# Arabidopsis thaliana VIK (Serine/threonine-protein kinase VIK)

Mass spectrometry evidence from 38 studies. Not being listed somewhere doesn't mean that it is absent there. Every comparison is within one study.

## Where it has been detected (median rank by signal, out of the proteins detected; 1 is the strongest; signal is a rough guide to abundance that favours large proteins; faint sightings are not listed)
seed  rank 950 of 7800 (1 study)
whole plant  rank 1500 of 4800 (4 studies, 690 to 2000)
rosette  rank 1500 of 3800 (3 studies, 1200 to 2300)
root  rank 1900 of 5700 (6 studies, 1400 to 2500)
cultured cells  rank 1900 of 5100 (2 studies, 1800 to 2000)
seedling  rank 2000 of 4700 (13 studies, middle half 1600 to 2400)
shoot  rank 2200 of 5200 (4 studies, 1600 to 2900)
leaf  rank 1700 of 2800 (3 studies, 1600 to 1700)
leaf epidermis  rank 1900 of 3700 (1 study)
leaf epidermis (Arabidopsis thaliana with Fusarium graminearum)  rank 2200 of 3600 (1 study)
mature pollen  rank 2400 of 3700 (1 study)
cell suspension culture  rank 3000 of 4800 (1 study)

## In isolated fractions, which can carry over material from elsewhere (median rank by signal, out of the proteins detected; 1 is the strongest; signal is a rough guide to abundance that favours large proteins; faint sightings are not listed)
cultured cells, clathrin-coated vesicles  rank 530 of 3400 (1 study)
seed, monosomes  rank 1400 of 6300 (1 study)
seed, polysomes  rank 1500 of 5300 (1 study)

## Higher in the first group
leaves of 5-week-old Arabidopsis thaliana Col-0 plants | 8 h high light vs normal light | 2.2-fold (n=4)

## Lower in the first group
Arabidopsis thaliana Col-0 plants | nitrogen starvation vs control with nitrogen | 2-fold (n=4)
Arabidopsis thaliana plants | carbon starvation vs control with carbon, in atg8 nine-gene mutant | 1.6-fold (n=4)

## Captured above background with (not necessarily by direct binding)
streptavidin pull-downs from biotin-treated 7-day-old Arabidopsis thaliana seedlings | GBPL3-TurboID-3HA pull-down vs wild-type control pull-down | 4.6-fold (n=2)